Title: PF3D7_0922000 (Dynein intermediate chain, putative) in Plasmodium falciparum [Q8I2T3]

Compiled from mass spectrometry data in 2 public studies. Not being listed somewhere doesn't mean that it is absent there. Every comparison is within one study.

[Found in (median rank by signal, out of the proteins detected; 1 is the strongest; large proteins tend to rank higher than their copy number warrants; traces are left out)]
stage V gametocytes [no. 940 of 2300 (1 study)]
cultured cells [no. 2000 of 4200 (1 study)]

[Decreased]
GID2 knockout vs wild type — Plasmodium falciparum parasites in cultured human red blood cells, whole cell lysate — 4x (n=5)
GD1 knockout vs wild type, day 5 — Plasmodium falciparum gametocytes in cultured human red blood cells — quantified only in WT day 5 (n=5)
DPL deletion vs wild type, day 6 — Plasmodium falciparum IGP2 gametocytes in cultured human red blood cells — 6.6x (n=4)
DPL deletion vs wild type, day 9 — Plasmodium falciparum IGP2 gametocytes in cultured human red blood cells — 9.1x (n=4)
DPL deletion vs wild type, day 12 — Plasmodium falciparum IGP2 gametocytes in cultured human red blood cells — 10x (n=4)